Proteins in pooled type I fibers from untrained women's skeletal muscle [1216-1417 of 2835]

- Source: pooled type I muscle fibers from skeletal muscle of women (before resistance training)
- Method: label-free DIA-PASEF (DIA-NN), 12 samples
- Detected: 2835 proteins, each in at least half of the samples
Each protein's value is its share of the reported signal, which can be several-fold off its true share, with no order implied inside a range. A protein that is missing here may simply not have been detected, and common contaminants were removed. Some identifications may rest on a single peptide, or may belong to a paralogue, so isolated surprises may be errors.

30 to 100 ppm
symbol,description
A1BG,Alpha-1B-glycoprotein
AARS1,"Alanine--tRNA ligase, cytoplasmic"
AARSD1,Alanyl-tRNA editing protein Aarsd1
AASDHPPT,L-aminoadipate-semialdehyde dehydrogenase-phosphopantetheinyl transferase
ABRAXAS2,BRISC complex subunit Abraxas 2
ACAA1,"3-ketoacyl-CoA thiolase, peroxisomal"
ACAD8,"Isobutyryl-CoA dehydrogenase, mitochondrial"
ACSF2,"Medium-chain acyl-CoA ligase ACSF2, mitochondrial"
ACSL3,Fatty acid CoA ligase Acsl3
ACSS1,"Acetyl-coenzyme A synthetase 2-like, mitochondrial"
ADH1B,All-trans-retinol dehydrogenase [NAD(+)] ADH1B
ADI1,Acireductone dioxygenase
ADPRS,ADP-ribosylhydrolase ARH3
AKR1A1,Aldo-keto reductase family 1 member A1
ANP32B,Acidic leucine-rich nuclear phosphoprotein 32 family member B
ANXA4,Annexin A4
ARG1,Arginase-1
ARHGAP1,Rho GTPase-activating protein 1
ARHGAP17,Rho GTPase-activating protein 17
ARIH2,E3 ubiquitin-protein ligase ARIH2
ARPC2,Actin-related protein 2/3 complex subunit 2
ARPC3,Actin-related protein 2/3 complex subunit 3
ART3,Ecto-ADP-ribosyltransferase 3
ASPN,Asporin
ATAD3A,ATPase family AAA domain-containing protein 3A
ATOX1,Copper transport protein ATOX1
BAX,Apoptosis regulator BAX
BCKDHA,"2-oxoisovalerate dehydrogenase subunit alpha, mitochondrial"
BCKDK,Branched-chain alpha-ketoacid dehydrogenase kinase
BOLA2,BolA-like protein 2
BPHL,Serine hydrolase BPHL
BST2,Bone marrow stromal antigen 2
C11orf68,UPF0696 protein C11orf68
C4A,Complement C4-A
CA4,Carbonic anhydrase 4
CAND1,Cullin-associated NEDD8-dissociated protein 1
CAVIN4,Caveolae-associated protein 4
CCT4,T-complex protein 1 subunit delta
CHCHD7,Coiled-coil-helix-coiled-coil-helix domain-containing protein 7
CLIP1,CAP-Gly domain-containing linker protein 1
CLNS1A,Methylosome subunit pICln
CLUH,Clustered mitochondria protein homolog
COA3,"Cytochrome c oxidase assembly factor 3 homolog, mitochondrial"
COMMD3,COMM domain-containing protein 3
COPS8,COP9 signalosome complex subunit 8
CPNE1,Copine-1
CUL1,Cullin-1
CYRIB,CYFIP-related Rac1 interactor B
DBNL,Drebrin-like protein
DCUN1D2,DCN1-like protein 2
DHRS11,Dehydrogenase/reductase SDR family member 11
DNAH7,Dynein axonemal heavy chain 7
DPP3,Dipeptidyl peptidase 3
DSP,Desmoplakin
DYNLRB1,Dynein light chain roadblock-type 1
EHD1,EH domain-containing protein 1
EIF3H,Eukaryotic translation initiation factor 3 subunit H
EIF4E,Eukaryotic translation initiation factor 4E
EPB41,Protein 4.1
EPRS1,Bifunctional glutamate/proline--tRNA ligase
FAH,Fumarylacetoacetase
FBLN5,Fibulin-5
FBN1,Fibrillin-1
FN1,Fibronectin
FN3KRP,Ketosamine-3-kinase
FUBP1,Far upstream element-binding protein 1
FUNDC2,FUN14 domain-containing protein 2
FXN,"Frataxin, mitochondrial"
GALT,Galactose-1-phosphate uridylyltransferase
GCDH,"Glutaryl-CoA dehydrogenase, mitochondrial"
GDI1,Rab GDP dissociation inhibitor alpha
GMPR,GMP reductase 1
GPD2,"Glycerol-3-phosphate dehydrogenase, mitochondrial"
GRSF1,G-rich sequence factor 1
GSPT1,Eukaryotic peptide chain release factor GTP-binding subunit ERF3A
GSR,"Glutathione reductase, mitochondrial"
H6PD,GDH/6PGL endoplasmic bifunctional protein
HARS2,"Histidine--tRNA ligase, mitochondrial"
HDDC2,5'-deoxynucleotidase HDDC2
HIKESHI,Protein Hikeshi
HNRNPA0,Heterogeneous nuclear ribonucleoprotein A0
HNRNPL,Heterogeneous nuclear ribonucleoprotein L
IDE,Insulin-degrading enzyme
IQGAP1,Ras GTPase-activating-like protein IQGAP1
ITGA7,Integrin alpha-7
LDHD,"Probable D-lactate dehydrogenase, mitochondrial"
LRRC47,Leucine-rich repeat-containing protein 47
LSM2,U6 snRNA-associated Sm-like protein LSm2
MAN2C1,Alpha-mannosidase 2C1
MAOA,Amine oxidase [flavin-containing] A
MAP1LC3B2,Microtubule-associated protein 1 light chain 3 beta 2
MAT2A,S-adenosylmethionine synthase isoform type-2
MCCC1,"Methylcrotonoyl-CoA carboxylase subunit alpha, mitochondrial"
MCEE,"Methylmalonyl-CoA epimerase, mitochondrial"
MDP1,Magnesium-dependent phosphatase 1
MIX23,Protein MIX23
MRPL12,Large ribosomal subunit protein bL12m
MRPL38,Large ribosomal subunit protein mL38
MRPS23,Small ribosomal subunit protein mS23
MSI2,RNA-binding protein Musashi homolog 2
MSRB2,"Methionine-R-sulfoxide reductase B2, mitochondrial"
MT-ND1,NADH-ubiquinone oxidoreductase chain 1
MYO18A,Unconventional myosin-XVIIIa
NDUFAF6,"NADH dehydrogenase (ubiquinone) complex I, assembly factor 6"
NDUFAF7,"Protein arginine methyltransferase NDUFAF7, mitochondrial"
NEDD8,Ubiquitin-like protein NEDD8
NEU3,Sialidase-3
NME1,Nucleoside diphosphate kinase A
NT5C,"5'(3')-deoxyribonucleotidase, cytosolic type"
NUDC,Nuclear migration protein nudC
NUDT9,"ADP-ribose pyrophosphatase, mitochondrial"
PABPC4,Polyadenylate-binding protein 4
PAICS,Bifunctional phosphoribosylaminoimidazole carboxylase/phosphoribosylaminoimidazole succinocarboxamide synthetase
PALMD,Palmdelphin
PARP1,Poly [ADP-ribose] polymerase 1
PBDC1,Protein PBDC1
PDCD6,Programmed cell death protein 6
PDPR,"Pyruvate dehydrogenase phosphatase regulatory subunit, mitochondrial"
PEA15,Astrocytic phosphoprotein PEA-15
PEBP4,Phosphatidylethanolamine-binding protein 4
PF4,Platelet factor 4
PFDN2,Prefoldin subunit 2
PFKFB1,"6-phosphofructo-2-kinase/fructose-2,6-bisphosphatase 1"
PHYKPL,5-phosphohydroxy-L-lysine phospho-lyase
PITHD1,PITH domain-containing protein 1
PLG,Plasminogen
PLIN5,Perilipin-5
PMPCA,Mitochondrial-processing peptidase subunit alpha
PNPT1,"Polyribonucleotide nucleotidyltransferase 1, mitochondrial"
POTEE,POTE ankyrin domain family member E
PPBP,Platelet basic protein
PPP1R12B,Protein phosphatase 1 regulatory subunit 12B
PPP1R7,Protein phosphatase 1 regulatory subunit 7
PPP2R5D,Serine/threonine-protein phosphatase 2A 56 kDa regulatory subunit delta isoform
PPP3R1,Calcineurin subunit B type 1
PRCP,Lysosomal Pro-X carboxypeptidase
PREB,Guanine nucleotide-exchange factor SEC12
PRELP,Prolargin
PRR33,Proline-rich protein 33
PSMB7,Proteasome subunit beta type-7
PSMC5,26S proteasome regulatory subunit 8
PSMD12,26S proteasome non-ATPase regulatory subunit 12
PSMD3,26S proteasome non-ATPase regulatory subunit 3
PSMD9,26S proteasome non-ATPase regulatory subunit 9
PTRHD1,Putative peptidyl-tRNA hydrolase PTRHD1
PURB,Transcriptional regulator protein Pur-beta
RAB2A,Ras-related protein Rab-2A
RAPH1,Ras-associated and pleckstrin homology domains-containing protein 1
RBM38,RNA-binding protein 38
RDH13,Retinol dehydrogenase 13
RPIA,Ribose-5-phosphate isomerase
RPL22,Large ribosomal subunit protein eL22
RPL7,Large ribosomal subunit protein uL30
RPL7A,Large ribosomal subunit protein eL8
RPS11,Small ribosomal subunit protein uS17
RPS4X,"Small ribosomal subunit protein eS4, X isoform"
RPS6,Small ribosomal subunit protein eS6
RPS6KA5,Ribosomal protein S6 kinase alpha-5
RRAS,Ras-related protein R-Ras
S100A13,Protein S100-A13
SARS2,"Serine--tRNA ligase, mitochondrial"
SBDS,Ribosome maturation protein SBDS
SCRN2,Secernin-2
SEC24C,Protein transport protein Sec24C
SERPINA4,Kallistatin
SLC25A20,Mitochondrial carnitine/acylcarnitine carrier protein
SLC27A1,Long-chain fatty acid transport protein 1
SNX3,Sorting nexin-3
SPEG,Striated muscle preferentially expressed protein kinase
SPTBN1,"Spectrin beta chain, non-erythrocytic 1"
SRSF7,Serine/arginine-rich splicing factor 7
SSR1,Translocon-associated protein subunit alpha
STIM1,Stromal interaction molecule 1
STUB1,E3 ubiquitin-protein ligase CHIP
SUOX,"Sulfite oxidase, mitochondrial"
SVIL,Supervillin
SYPL2,Synaptophysin-like protein 2
TACC2,Transforming acidic coiled-coil-containing protein 2
TBCB,Tubulin-folding cofactor B
TCP1,T-complex protein 1 subunit alpha
TGFBI,Transforming growth factor-beta-induced protein ig-h3
TGM2,Protein-glutamine gamma-glutamyltransferase 2
THEM6,Protein THEM6
TIMM13,Mitochondrial import inner membrane translocase subunit Tim13
TIMM9,Mitochondrial import inner membrane translocase subunit Tim9
TJP1,Tight junction protein 1
TM9SF2,Transmembrane 9 superfamily member 2
TMED9,Transmembrane emp24 domain-containing protein 9
TMT1A,Thiol S-methyltransferase TMT1A
TMX1,Thioredoxin-related transmembrane protein 1
TMX3,Protein disulfide-isomerase TMX3
TPM4,Tropomyosin alpha-4 chain
TSFM,"Elongation factor Ts, mitochondrial"
TSNAX,Translin-associated protein X
TUBA3C,Tubulin alpha-3C chain
TXNDC12,Thioredoxin domain-containing protein 12
TXNDC5,Thioredoxin domain-containing protein 5
UBE2I,SUMO-conjugating enzyme UBC9
UBE3A,Ubiquitin-protein ligase E3A
USP47,Ubiquitin carboxyl-terminal hydrolase 47
VBP1,Prefoldin subunit 3
WDR43,WD repeat-containing protein 43